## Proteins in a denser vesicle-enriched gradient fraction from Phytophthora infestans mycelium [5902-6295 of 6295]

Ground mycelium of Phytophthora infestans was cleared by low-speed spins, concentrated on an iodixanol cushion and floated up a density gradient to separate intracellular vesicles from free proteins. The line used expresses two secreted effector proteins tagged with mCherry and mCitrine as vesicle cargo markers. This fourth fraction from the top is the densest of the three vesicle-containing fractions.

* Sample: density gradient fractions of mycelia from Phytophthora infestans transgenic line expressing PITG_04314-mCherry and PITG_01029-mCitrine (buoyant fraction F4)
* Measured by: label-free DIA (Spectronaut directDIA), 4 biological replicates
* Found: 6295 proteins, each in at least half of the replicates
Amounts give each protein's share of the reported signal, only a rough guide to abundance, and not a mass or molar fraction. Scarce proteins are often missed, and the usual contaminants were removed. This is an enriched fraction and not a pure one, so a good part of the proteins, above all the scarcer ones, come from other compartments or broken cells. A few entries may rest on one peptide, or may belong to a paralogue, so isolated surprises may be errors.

| gene name | protein | share (ppm) | detected in |
| --- | --- | --- | --- |
| PITG_09922 | conserved hypothetical protein | 0.24 | 3/4 |
| PITG_14279 | conserved hypothetical protein | 0.24 | 3/4 |
| PITG_18963 | conserved hypothetical protein | 0.24 | 3/4 |
| PITG_10030 | conserved hypothetical protein | 0.24 | 4/4 |
| PITG_02040 | deoxyribonuclease TATDN1-like protein | 0.24 | 3/4 |
| PITG_05798 | protein kinase, putative | 0.24 | 3/4 |
| PITG_11806 | vacuolar protein sorting-associated protein 26B-A | 0.24 | 3/4 |
| PITG_00558 | tRNA pseudouridine synthase, putative | 0.24 | 3/4 |
| PITG_10330 | conserved hypothetical protein | 0.23 | 2/4 |
| PITG_13992 | conserved hypothetical protein | 0.23 | 2/4 |
| PITG_08406 | conserved hypothetical protein | 0.23 | 3/4 |
| PITG_14346 | methylenetetrahydrofolate dehydrogenase | 0.23 | 4/4 |
| PITG_09852 | conserved hypothetical protein | 0.22 | 3/4 |
| PITG_02126 | conserved hypothetical protein | 0.22 | 2/4 |
| PITG_05010 | conserved hypothetical protein | 0.22 | 2/4 |
| PITG_01812 | conserved hypothetical protein | 0.22 | 3/4 |
| PITG_01555 | conserved hypothetical protein | 0.22 | 4/4 |
| PITG_07994 | dicarboxylate/amino acid:cation (Na or H) symporter (DAACS) family protein | 0.22 | 4/4 |
| PITG_00234 | conserved hypothetical protein | 0.22 | 3/4 |
| PITG_05008 | conserved hypothetical protein | 0.22 | 2/4 |
| PITG_16210 | ubulin-tyrosine ligase-like protein | 0.22 | 3/4 |
| PITG_12496 | conserved hypothetical protein | 0.22 | 2/4 |
| PITG_03318 | conserved hypothetical protein | 0.22 | 3/4 |
| PITG_04882 | 4-coumarate-CoA ligase, putative | 0.22 | 3/4 |
| PITG_15357 | conserved hypothetical protein | 0.22 | 3/4 |
| PITG_11364 | conserved hypothetical protein | 0.22 | 3/4 |
| PITG_07216 |  | 0.22 | 4/4 |
| PITG_01579 | transcription factor, putative | 0.22 | 2/4 |
| PITG_04377 | conserved hypothetical protein | 0.22 | 3/4 |
| PITG_14731 | conserved hypothetical protein | 0.21 | 3/4 |
| PITG_13914 | protein kinase, putative | 0.21 | 3/4 |
| PITG_09678 | transmembrane protein, putative | 0.21 | 3/4 |
| PITG_16214 | inactive ubiquitin carboxyl-terminal hydrolase, putative | 0.21 | 3/4 |
| PITG_10036 | SCP-like extracellular protein | 0.21 | 3/4 |
| PITG_08000 | glucosylceramidase | 0.21 | 3/4 |
| PITG_02749 | conserved hypothetical protein | 0.21 | 2/4 |
| PITG_07565 | folate-Biopterin Transporter (FBT) family | 0.21 | 4/4 |
| PITG_16357 | conserved hypothetical protein | 0.21 | 3/4 |
| PITG_09478 | conserved hypothetical protein | 0.21 | 3/4 |
| PITG_14463 | protein kinase, putative | 0.21 | 4/4 |
| PITG_16055 | lysosomal Pro-X carboxypeptidase, putative | 0.21 | 2/4 |
| PITG_08770 | conserved hypothetical protein | 0.21 | 3/4 |
| PITG_07100 | conserved hypothetical protein | 0.21 | 3/4 |
| PITG_00330 | phosphatidylinositol-4-phosphate-5-kinase (PI-PIPK-B) | 0.21 | 2/4 |
| PITG_00669 | conserved hypothetical protein | 0.21 | 2/4 |
| PITG_12206 | conserved hypothetical protein | 0.2 | 3/4 |
| PITG_09886 | alternative oxidase, mitochondrial precursor | 0.2 | 3/4 |
| PITG_20157 | Axonemal Inner Arm I1 Intermediate Chain Dynein | 0.2 | 3/4 |
| PITG_10592 | DEAD/DEAH box RNA helicase, putative | 0.2 | 4/4 |
| PITG_07776 | conserved hypothetical protein | 0.2 | 4/4 |
| PITG_12676 | cyclin-like protein | 0.2 | 3/4 |
| PITG_16079 | conserved hypothetical protein | 0.2 | 3/4 |
| PITG_02476 | conserved hypothetical protein | 0.2 | 2/4 |
| PITG_10064 | conserved hypothetical protein | 0.2 | 3/4 |
| PITG_05297 | conserved hypothetical protein | 0.19 | 3/4 |
| PITG_08017 | cell division cycle protein 123 | 0.19 | 3/4 |
| PITG_20810 | conserved hypothetical protein | 0.19 | 2/4 |
| PITG_10237 | Zinc (Zn2)-Iron (Fe2) Permease (ZIP) Family | 0.19 | 3/4 |
| PITG_09457 | pectin lyase, putative | 0.19 | 3/4 |
| PITG_18894 | vacuolar protein sorting-associated protein, putative | 0.19 | 3/4 |
| PITG_04919 | conserved hypothetical protein | 0.19 | 3/4 |
| PITG_14976 | pyridoxal phosphate phosphatase, putative | 0.19 | 3/4 |
| PITG_09298 | conserved hypothetical protein | 0.19 | 3/4 |
| PITG_13975 | hypothetical protein | 0.19 | 3/4 |
| PITG_17966 | conserved hypothetical protein | 0.19 | 3/4 |
| PITG_06502 | conserved hypothetical protein | 0.19 | 2/4 |
| PITG_05680 | conserved hypothetical protein | 0.19 | 2/4 |
| PITG_09091 | aquaporin, putative | 0.19 | 2/4 |
| PITG_12835 | conserved hypothetical protein | 0.19 | 3/4 |
| PITG_02503 | FAD synthetase, putative | 0.19 | 2/4 |
| PITG_22225 | conserved hypothetical protein | 0.19 | 3/4 |
| PITG_11131 | conserved hypothetical protein | 0.19 | 2/4 |
| PITG_06914 | conserved hypothetical protein | 0.19 | 2/4 |
| PITG_09537 | conserved hypothetical protein | 0.19 | 3/4 |
| PITG_13636 | trypsin protease GIP | 0.19 | 3/4 |
| PITG_15925 | conserved hypothetical protein | 0.19 | 3/4 |
| PITG_03010 | conserved hypothetical protein | 0.19 | 2/4 |
| PITG_13673 | conserved hypothetical protein | 0.18 | 4/4 |
| PITG_01647 | conserved hypothetical protein | 0.18 | 2/4 |
| PITG_05314 | tRNA (guanine-N(7)-)-methyltransferase, putative | 0.18 | 3/4 |
| PITG_11780 | conserved hypothetical protein | 0.18 | 3/4 |
| PITG_02947 | conserved hypothetical protein | 0.18 | 3/4 |
| PITG_03016 | conserved hypothetical protein | 0.18 | 2/4 |
| PITG_02570 | conserved hypothetical protein | 0.18 | 2/4 |
| PITG_03691 | conserved hypothetical protein | 0.18 | 2/4 |
| PITG_01706 | conserved hypothetical protein | 0.18 | 3/4 |
| PITG_03450 | conserved hypothetical protein | 0.18 | 2/4 |
| PITG_18356 | beta-glucan synthesis-associated protein KRE6 | 0.18 | 3/4 |
| PITG_03629 | conserved hypothetical protein | 0.18 | 2/4 |
| PITG_05355 | conserved hypothetical protein | 0.18 | 2/4 |
| PITG_09682 | conserved hypothetical protein | 0.18 | 4/4 |
| PITG_07335 | conserved hypothetical protein | 0.18 | 3/4 |
| PITG_15196 | conserved hypothetical protein | 0.18 | 2/4 |
| PITG_10186 | cell division control protein 45 | 0.17 | 3/4 |
| PITG_03888 | conserved hypothetical protein | 0.17 | 3/4 |
| PITG_10086 | conserved hypothetical protein | 0.17 | 2/4 |
| PITG_21962 | alpha | 0.17 | 2/4 |
| PITG_13913 | SUMO protease, putative | 0.17 | 2/4 |
| PITG_02178 | conserved hypothetical protein | 0.17 | 2/4 |
| PITG_12754 | dynein light chain 2B | 0.17 | 2/4 |
| PITG_05271 | conserved hypothetical protein | 0.16 | 2/4 |
| PITG_04276 | RXLR effector family protein, putative | 0.16 | 2/4 |
| PITG_08587 | histone acetyltransferase, putative | 0.16 | 2/4 |
| PITG_05489 | conserved hypothetical protein | 0.16 | 2/4 |
| PITG_21075 | conserved hypothetical protein | 0.16 | 2/4 |
| PITG_05187 | sulfatase-like protein | 0.16 | 2/4 |
| PITG_17259 | conserved hypothetical protein | 0.16 | 3/4 |
| PITG_03670 | conserved hypothetical protein | 0.16 | 3/4 |
| PITG_06679 | casein kinase II subunit beta | 0.16 | 2/4 |
| PITG_13255 | conserved hypothetical protein | 0.16 | 3/4 |
| PITG_03264 | Monovalent Cation:Proton Antiporter-1 (CPA1) Family | 0.16 | 3/4 |
| PITG_16973 | dynein light chain | 0.16 | 2/4 |
| PITG_06643 | conserved hypothetical protein | 0.16 | 4/4 |
| PITG_04977 | conserved hypothetical protein | 0.16 | 3/4 |
| PITG_15877 | conserved hypothetical protein | 0.16 | 3/4 |
| PITG_04878 | cyclin-L1, putative | 0.16 | 3/4 |
| PITG_03714 | conserved hypothetical protein | 0.16 | 4/4 |
| PITG_06900 | beta-secretase, putative | 0.16 | 2/4 |
| PITG_16467 | hypothetical protein | 0.16 | 4/4 |
| PITG_08559 | conserved hypothetical protein | 0.15 | 3/4 |
| PITG_11469 | conserved hypothetical protein | 0.15 | 2/4 |
| PITG_01650 | conserved hypothetical protein | 0.15 | 3/4 |
| PITG_03682 | conserved hypothetical protein | 0.15 | 3/4 |
| PITG_00129 | copine-like protein, putative | 0.15 | 2/4 |
| PITG_01085 | conserved hypothetical protein | 0.15 | 2/4 |
| PITG_04626 | Amino Acid/Auxin Permease (AAAP) Family | 0.15 | 2/4 |
| PITG_02944 | conserved hypothetical protein | 0.15 | 2/4 |
| PITG_12551 | elicitin precursor (INF1) | 0.15 | 2/4 |
| PITG_01848 | dual specificity phosphatase, putative | 0.15 | 2/4 |
| PITG_04902 | conserved hypothetical protein | 0.15 | 2/4 |
| PITG_14632 | conserved hypothetical protein | 0.15 | 3/4 |
| PITG_00685 | conserved hypothetical protein | 0.15 | 2/4 |
| PITG_04836 | conserved hypothetical protein | 0.14 | 2/4 |
| PITG_09599 | 2OG-Fe(II) oxygenase superfamily protein | 0.14 | 3/4 |
| PITG_01810 | Drug/Metabolite Transporter (DMT) Superfamily | 0.14 | 3/4 |
| PITG_20046 | conserved hypothetical protein | 0.14 | 2/4 |
| PITG_22242 | conserved hypothetical protein | 0.14 | 2/4 |
| PITG_01871 | protein kinase, putative | 0.14 | 2/4 |
| PITG_01099 | elongator complex protein 3 | 0.14 | 2/4 |
| PITG_00329 | Major Facilitator Superfamily (MFS) | 0.14 | 4/4 |
| PITG_11106 | gamma-tubulin complex component, putative | 0.14 | 3/4 |
| PITG_03830 | 3'5'-cyclic nucleotide phosphodiesterase, putative | 0.14 | 2/4 |
| PITG_13462 | carbohydrate-binding protein, putative | 0.14 | 2/4 |
| PITG_10014 | conserved hypothetical protein | 0.14 | 3/4 |
| PITG_14218 | conserved hypothetical protein | 0.14 | 3/4 |
| PITG_03797 | conserved hypothetical protein | 0.14 | 2/4 |
| PITG_00039 | telomere length regulation protein TEL2 | 0.14 | 2/4 |
| PITG_12234 | phosphatidic acid phosphatase | 0.14 | 2/4 |
| PITG_01199 | conserved hypothetical protein | 0.14 | 2/4 |
| PITG_04881 | conserved hypothetical protein | 0.13 | 3/4 |
| PITG_10025 | hypothetical protein | 0.13 | 2/4 |
| PITG_12182 | conserved hypothetical protein | 0.13 | 2/4 |
| PITG_16538 | conserved hypothetical protein | 0.13 | 2/4 |
| PITG_06705 | conserved hypothetical protein | 0.13 | 2/4 |
| PITG_20289 | carbohydrate-binding protein, putative | 0.13 | 4/4 |
| PITG_07900 | Amino Acid/Auxin Permease (AAAP) Family | 0.13 | 3/4 |
| PITG_00464 | ser/thr kinase | 0.13 | 2/4 |
| PITG_14224 | conserved hypothetical protein | 0.13 | 2/4 |
| PITG_01928 | conserved hypothetical protein | 0.13 | 2/4 |
| PITG_17907 | choline/Carnitine O-acyltransferase, putative | 0.13 | 2/4 |
| PITG_06088 | conserved hypothetical protein | 0.13 | 3/4 |
| PITG_15748 | conserved hypothetical protein | 0.13 | 3/4 |
| PITG_02636 | conserved hypothetical protein | 0.13 | 4/4 |
| PITG_08920 | Cation Diffusion Facilitator (CDF) Family | 0.13 | 3/4 |
| PITG_14466 | conserved hypothetical protein | 0.13 | 3/4 |
| PITG_12223 | SWI/SNF-related matrix-associated actin-dependent regulator of chromatin, putative | 0.13 | 2/4 |
| PITG_12999 | Major Facilitator Superfamily (MFS) | 0.13 | 2/4 |
| PITG_10540 | secreted RxLR effector peptide protein, putative | 0.13 | 2/4 |
| PITG_03394 | conserved hypothetical protein | 0.13 | 2/4 |
| PITG_12669 | conserved hypothetical protein | 0.13 | 3/4 |
| PITG_01391 | glycoside hydrolase, putative | 0.12 | 3/4 |
| PITG_01452 | conserved hypothetical protein | 0.12 | 2/4 |
| PITG_15957 | serine protease family S33, putative | 0.12 | 2/4 |
| PITG_05618 | phosphatidylinositol 4-phosphate 5-kinase (PIPK-D3/GPCR-PIPK) | 0.12 | 2/4 |
| PITG_03443 | lipin-like protein | 0.12 | 3/4 |
| PITG_09899 | cleavage induced hypothetical protein | 0.12 | 3/4 |
| PITG_19612 | conserved hypothetical protein | 0.12 | 2/4 |
| PITG_14625 | methylosome protein 50, putative | 0.12 | 2/4 |
| PITG_00408 | transmembrane protein, putative | 0.12 | 4/4 |
| PITG_12264 | protoheme IX farnesyltransferase, putative | 0.12 | 3/4 |
| PITG_10792 | conserved hypothetical protein | 0.12 | 2/4 |
| PITG_21256 | conserved hypothetical protein | 0.12 | 3/4 |
| PITG_21426 | C-5 sterol desaturase, putative | 0.12 | 2/4 |
| PITG_19147 | conserved hypothetical protein | 0.11 | 2/4 |
| PITG_22301 | conserved hypothetical protein | 0.11 | 3/4 |
| PITG_05670 | cleavage induced conserved hypothetical protein | 0.11 | 2/4 |
| PITG_03829 | conserved hypothetical protein | 0.11 | 3/4 |
| PITG_10429 | SCP-like extracellular protein | 0.11 | 2/4 |
| PITG_15812 | conserved hypothetical protein | 0.11 | 2/4 |
| PITG_11921 | epoxide hydrolase, putative | 0.11 | 2/4 |
| PITG_00568 | Drug/Metabolite Transporter (DMT) Superfamily | 0.11 | 2/4 |
| PITG_09446 | conserved hypothetical protein | 0.11 | 2/4 |
| PITG_16526 | DNA-directed RNA polymerases III 12.5 kDa polypeptide | 0.11 | 3/4 |
| PITG_10728 | conserved hypothetical protein | 0.11 | 2/4 |
| PITG_05907 | conserved hypothetical protein | 0.11 | 3/4 |
| PITG_04805 | crinkler (CRN) family protein, putative | 0.11 | 2/4 |
| PITG_00342 | conserved hypothetical protein | 0.11 | 3/4 |
| PITG_15550 | conserved hypothetical protein | 0.1 | 3/4 |
| PITG_02608 | autophagy-related protein, putative | 0.1 | 2/4 |
| PITG_13417 | conserved hypothetical protein | 0.1 | 4/4 |
| PITG_20808 | serine/threonine protein kinase | 0.1 | 4/4 |
| PITG_00224 | conserved hypothetical protein | 0.1 | 2/4 |
| PITG_01231 | conserved hypothetical protein | 0.1 | 2/4 |
| PITG_05251 | protein tyrosine phosphatase type IVA protein 1 | 0.1 | 3/4 |
| PITG_11496 | conserved hypothetical protein | 0.1 | 3/4 |
| PITG_09101 | glucosylceramidase, putative | 0.1 | 3/4 |
| PITG_08100 | elongation factor G, putative | 0.1 | 3/4 |
| PITG_05378 | conserved hypothetical protein | 0.1 | 2/4 |
| PITG_02807 | conserved hypothetical protein | 0.1 | 2/4 |
| PITG_17853 | conserved hypothetical protein | 0.099 | 3/4 |
| PITG_22164 | conserved hypothetical protein | 0.099 | 2/4 |
| PITG_00674 | carbonic anhydrase, putative | 0.099 | 2/4 |
| PITG_16364 | conserved hypothetical protein | 0.099 | 3/4 |
| PITG_18734 | Amino Acid/Auxin Permease (AAAP) Family | 0.098 | 3/4 |
| PITG_02823 | conserved hypothetical protein | 0.097 | 3/4 |
| PITG_10417 | conserved hypothetical protein | 0.096 | 2/4 |
| PITG_03480 | conserved hypothetical protein | 0.096 | 2/4 |
| PITG_03060 | alpha-1,2-glucosyltransferase, putative | 0.096 | 2/4 |
| PITG_01677 | conserved hypothetical protein | 0.092 | 2/4 |
| PITG_00158 | conserved hypothetical protein | 0.092 | 3/4 |
| PITG_11159 | phospholipid-transporting ATPase, putative | 0.09 | 3/4 |
| PITG_03524 | conserved hypothetical protein | 0.09 | 2/4 |
| PITG_00686 | tyrosyl-DNA phosphodiesterase, putative | 0.09 | 2/4 |
| PITG_02953 | conserved hypothetical protein | 0.089 | 2/4 |
| PITG_02304 | anaphase-promoting complex subunit 7, putative | 0.089 | 3/4 |
| PITG_06050 | Crinkler (CRN) family protein | 0.088 | 2/4 |
| PITG_10902 | conserved hypothetical protein | 0.088 | 4/4 |
| PITG_03954 | conserved hypothetical protein | 0.086 | 2/4 |
| PITG_17081 | Voltage-gated Ion Channel (VIC) Superfamily | 0.086 | 3/4 |
| PITG_05817 | aspartyl/Asparaginyl beta-hydroxylase, putative | 0.086 | 3/4 |
| PITG_13617 | caltractin | 0.086 | 2/4 |
| PITG_04647 | conserved hypothetical protein | 0.085 | 2/4 |
| PITG_01560 | conserved hypothetical protein | 0.085 | 2/4 |
| PITG_06195 | metalloprotease family M14A, putative | 0.084 | 2/4 |
| PITG_15021 | conserved hypothetical protein | 0.082 | 4/4 |
| PITG_07280 | conserved hypothetical protein | 0.081 | 2/4 |
| PITG_04674 | conserved hypothetical protein | 0.08 | 2/4 |
| PITG_02624 | aspartyl protease family A01B, putative | 0.078 | 3/4 |
| PITG_10088 | conserved hypothetical protein | 0.078 | 2/4 |
| PITG_01234 | meiotic nuclear division protein, putative | 0.078 | 3/4 |
| PITG_04582 | conserved hypothetical protein | 0.077 | 2/4 |
| PITG_07883 | conserved hypothetical protein | 0.077 | 3/4 |
| PITG_15566 | RNA polymerase I-specific transcription initiation factor rrn3, putative | 0.077 | 3/4 |
| PITG_01664 | conserved hypothetical protein | 0.077 | 2/4 |
| PITG_17350 | conserved hypothetical protein | 0.077 | 3/4 |
| PITG_03607 | conserved hypothetical protein | 0.076 | 2/4 |
| PITG_15946 | hypothetical protein | 0.075 | 2/4 |
| PITG_17409 | conserved hypothetical protein | 0.075 | 2/4 |
| PITG_06680 | conserved hypothetical protein | 0.075 | 3/4 |
| PITG_05281 | hypothetical protein | 0.074 | 2/4 |
| PITG_03331 | conserved hypothetical protein | 0.074 | 2/4 |
| PITG_10274 | acetyltransferase (GNAT) family, putative | 0.073 | 2/4 |
| PITG_05874 | conserved hypothetical protein | 0.073 | 2/4 |
| PITG_00745 | N-acetylglucosamine-1-phosphotransferase, putative | 0.072 | 3/4 |
| PITG_15569 | calpain-like protease | 0.072 | 2/4 |
| PITG_18434 | conserved hypothetical protein | 0.072 | 3/4 |
| PITG_06394 | conserved hypothetical protein | 0.072 | 4/4 |
| PITG_16097 | Monovalent Cation:Proton Antiporter-1 (CPA1) Family | 0.069 | 2/4 |
| PITG_16948 | calcineurin-like phosphoesterase | 0.069 | 3/4 |
| PITG_16272 | M96 mating-specific protein family | 0.068 | 3/4 |
| PITG_12048 | M96 mating-specific protein family | 0.068 | 2/4 |
| PITG_21571 | conserved hypothetical protein | 0.067 | 3/4 |
| PITG_17508 | glucosylceramidase, putative | 0.067 | 3/4 |
| PITG_07767 | conserved hypothetical protein | 0.067 | 3/4 |
| PITG_17711 | purine nucleoside phosphorylase 1 | 0.067 | 2/4 |
| PITG_10285 | conserved hypothetical protein | 0.066 | 2/4 |
| PITG_07882 | conserved hypothetical protein | 0.066 | 3/4 |
| PITG_04061 | conserved hypothetical protein | 0.066 | 3/4 |
| PITG_12946 | hydroxyacylglutathione hydrolase | 0.064 | 2/4 |
| PITG_17370 | conserved hypothetical protein | 0.064 | 4/4 |
| PITG_02164 | conserved hypothetical protein | 0.064 | 3/4 |
| PITG_18295 | conserved hypothetical protein | 0.064 | 2/4 |
| PITG_05328 | conserved hypothetical protein | 0.063 | 2/4 |
| PITG_01659 | conserved hypothetical protein | 0.063 | 2/4 |
| PITG_07041 | conserved hypothetical protein | 0.062 | 3/4 |
| PITG_00145 | histone methyltransferase, putative | 0.06 | 2/4 |
| PITG_18710 | conserved hypothetical protein | 0.059 | 2/4 |
| PITG_10690 | conserved hypothetical protein | 0.059 | 4/4 |
| PITG_18175 | conserved hypothetical protein | 0.058 | 3/4 |
| PITG_14698 | conserved hypothetical protein | 0.058 | 2/4 |
| PITG_05814 | conserved hypothetical protein | 0.058 | 2/4 |
| PITG_14006 | N-acetyltransferase, putative | 0.057 | 3/4 |
| PITG_07945 | snRNA-activating protein complex subunit 3, putative | 0.057 | 2/4 |
| PITG_05763 | conserved hypothetical protein | 0.057 | 2/4 |
| PITG_00210 | hypothetical protein | 0.056 | 2/4 |
| PITG_03346 | cleavage induced hypothetical protein | 0.056 | 2/4 |
| PITG_01001 | conserved hypothetical protein | 0.055 | 3/4 |
| PITG_09675 | phosphatidate cytidylyltransferase, putative | 0.055 | 4/4 |
| PITG_05567 | kinetochore protein NDC80 | 0.055 | 2/4 |
| PITG_00885 | conserved hypothetical protein | 0.054 | 2/4 |
| PITG_01927 | conserved hypothetical protein | 0.054 | 2/4 |
| PITG_08503 | conserved hypothetical protein | 0.053 | 2/4 |
| PITG_00038 | myb-like DNA-binding protein, putative | 0.053 | 3/4 |
| PITG_00914 | nuclear transcription factor Y subunit, putative | 0.052 | 2/4 |
| PITG_04533 | conserved hypothetical protein | 0.052 | 3/4 |
| PITG_14197 | conserved hypothetical protein | 0.052 | 3/4 |
| PITG_22809 | phospholipase D, Pi-sPLD-like-6 | 0.052 | 3/4 |
| PITG_06740 | conserved hypothetical protein | 0.051 | 3/4 |
| PITG_09603 | conserved hypothetical protein | 0.051 | 3/4 |
| PITG_13040 | conserved hypothetical protein | 0.051 | 2/4 |
| PITG_00116 | SUMO ligase, putative | 0.051 | 2/4 |
| PITG_18861 | conserved hypothetical protein | 0.05 | 2/4 |
| PITG_12178 | conserved hypothetical protein | 0.05 | 3/4 |
| PITG_15125 | secreted RxLR effector peptide protein, putative | 0.05 | 2/4 |
| PITG_17460 | DEAD/DEAH box RNA helicase, putative | 0.049 | 3/4 |
| PITG_16278 | conserved hypothetical protein | 0.049 | 2/4 |
| PITG_11621 | conserved hypothetical protein | 0.048 | 2/4 |
| PITG_02472 | conserved hypothetical protein | 0.048 | 2/4 |
| PITG_18883 | conserved hypothetical protein | 0.048 | 3/4 |
| PITG_11153 | conserved hypothetical protein | 0.047 | 3/4 |
| PITG_03545 | conserved hypothetical protein | 0.047 | 2/4 |
| PITG_00310 | sodium-coupled neutral amino acid transporter, putative | 0.046 | 2/4 |
| PITG_02228 | conserved hypothetical protein | 0.046 | 3/4 |
| PITG_18716 | DNA repair and recombination protein RAD26 | 0.046 | 3/4 |
| PITG_08885 | conserved hypothetical protein | 0.046 | 2/4 |
| PITG_13792 | ribonuclease H2 subunit A, putative | 0.046 | 2/4 |
| PITG_13347 | IMP-specific 5'-nucleotidase, putative | 0.045 | 2/4 |
| PITG_09962 | conserved hypothetical protein | 0.045 | 2/4 |
| PITG_08713 | ADP-sugar pyrophosphatase, putative | 0.044 | 2/4 |
| PITG_07211 | conserved hypothetical protein | 0.043 | 3/4 |
| PITG_11674 | conserved hypothetical protein | 0.043 | 2/4 |
| PITG_02620 | conserved hypothetical protein | 0.043 | 2/4 |
| PITG_07959 | conserved hypothetical protein | 0.043 | 2/4 |
| PITG_08141 | conserved hypothetical protein | 0.042 | 2/4 |
| PITG_03042 | Major Facilitator Superfamily (MFS) | 0.041 | 2/4 |
| PITG_07791 | conserved hypothetical protein | 0.041 | 3/4 |
| PITG_16476 | receptor kinase, putative | 0.04 | 2/4 |
| PITG_09747 | conserved hypothetical protein | 0.04 | 2/4 |
| PITG_10208 | conserved hypothetical protein | 0.04 | 2/4 |
| PITG_01295 | long-chain-fatty-acid-CoA ligase, putative | 0.039 | 3/4 |
| PITG_02644 | conserved hypothetical protein | 0.038 | 2/4 |
| PITG_07848 | conserved hypothetical protein | 0.038 | 2/4 |
| PITG_14277 | trichohyalin-like protein | 0.037 | 2/4 |
| PITG_03562 | conserved hypothetical protein | 0.036 | 2/4 |
| PITG_17353 | conserved hypothetical protein | 0.035 | 2/4 |
| PITG_01342 | conserved hypothetical protein | 0.034 | 3/4 |
| PITG_07963 | conserved hypothetical protein | 0.034 | 2/4 |
| PITG_13157 | suppressor of necrosis 1, putative | 0.034 | 2/4 |
| PITG_13160 | conserved hypothetical protein | 0.034 | 2/4 |
| PITG_06942 | conserved hypothetical protein | 0.033 | 3/4 |
| PITG_18874 | conserved hypothetical protein | 0.032 | 2/4 |
| PITG_13328 | conserved hypothetical protein | 0.032 | 2/4 |
| PITG_03748 | conserved hypothetical protein | 0.031 | 2/4 |
| PITG_03379 | conserved hypothetical protein | 0.03 | 2/4 |
| PITG_07808 | fidgetin-like protein | 0.03 | 2/4 |
| PITG_06691 | cell division control protein 42 | 0.03 | 2/4 |
| PITG_03988 | conserved hypothetical protein | 0.029 | 2/4 |
| PITG_13295 | hypothetical protein | 0.029 | 2/4 |
| PITG_04928 | conserved hypothetical protein | 0.029 | 2/4 |
| PITG_00167 | cAMP-specific 3',5'-cyclic phosphodiesterase, putative | 0.028 | 2/4 |
| PITG_04671 | conserved hypothetical protein | 0.027 | 2/4 |
| PITG_00272 | phosphatidylinositol kinase | 0.027 | 2/4 |
| PITG_10508 | programmed cell death protein 2, putative | 0.027 | 2/4 |
| PITG_15258 | conserved hypothetical protein | 0.026 | 2/4 |
| PITG_08157 | queuine tRNA-ribosyltransferase domain-containing protein, putative | 0.026 | 2/4 |
| PITG_09096 | conserved hypothetical protein | 0.026 | 2/4 |
| PITG_12742 | conserved hypothetical protein | 0.026 | 2/4 |
| PITG_18224 | conserved hypothetical protein | 0.025 | 2/4 |
| PITG_18651 | conserved hypothetical protein | 0.025 | 3/4 |
| PITG_04832 | conserved hypothetical protein | 0.025 | 2/4 |
| PITG_19487 | conserved hypothetical protein | 0.024 | 2/4 |
| PITG_06405 | conserved hypothetical protein | 0.023 | 3/4 |
| PITG_00399 | nuclear ribonuclease Z, putative | 0.022 | 2/4 |
| PITG_12163 | conserved hypothetical protein | 0.022 | 2/4 |
| PITG_03564 | hypothetical protein | 0.021 | 2/4 |
| PITG_03305 | peptidase, putative | 0.021 | 2/4 |
| PITG_14802 | conserved hypothetical protein | 0.021 | 2/4 |
| PITG_08822 | conserved hypothetical protein | 0.021 | 2/4 |
| PITG_04230 | conserved hypothetical protein | 0.02 | 3/4 |
| PITG_18024 | conserved hypothetical protein | 0.02 | 2/4 |
| PITG_20999 | conserved hypothetical protein | 0.02 | 2/4 |
| PITG_15783 | conserved hypothetical protein | 0.019 | 2/4 |
| PITG_01390 | conserved hypothetical protein | 0.019 | 2/4 |
| PITG_17392 | conserved hypothetical protein | 0.019 | 2/4 |
| PITG_02369 | 3-ketoacyl-CoA reductase, putative | 0.018 | 3/4 |
| PITG_12749 | conserved hypothetical protein | 0.018 | 2/4 |
| PITG_07837 | conserved hypothetical protein | 0.017 | 2/4 |
| PITG_19536 | conserved hypothetical protein | 0.015 | 2/4 |
| PITG_11761 | conserved hypothetical protein | 0.015 | 2/4 |
| PITG_15922 | conserved hypothetical protein | 0.014 | 2/4 |
| PITG_06354 | conserved hypothetical protein | 0.014 | 2/4 |
| PITG_10197 | N-acetyltransferase, putative | 0.013 | 2/4 |
| PITG_05761 | transmembrane protein, putative | 0.013 | 2/4 |
| PITG_21316 | protein phosphatase methylesterase, putative | 0.013 | 2/4 |
| PITG_16221 | Crinkler (CRN) family protein | 0.012 | 2/4 |
| PITG_22288 | conserved hypothetical protein | 0.011 | 2/4 |
| PITG_02866 | conserved hypothetical protein | 0.011 | 2/4 |
| PITG_08752 | conserved hypothetical protein | 0.01 | 2/4 |
| PITG_02552 | conserved hypothetical protein | 0.0084 | 2/4 |
| PITG_01161 | crinkler (CRN) family protein, putative | 0.0061 | 2/4 |
| PITG_14134 | conserved hypothetical protein | 0.0058 | 2/4 |
| PITG_12338 | sugar fermentation stimulation protein | 0.0043 | 2/4 |
| PITG_15542 | conserved hypothetical protein | 0.0034 | 2/4 |
| PITG_05750 | secreted RxLR effector peptide protein, putative | 0.003 | 2/4 |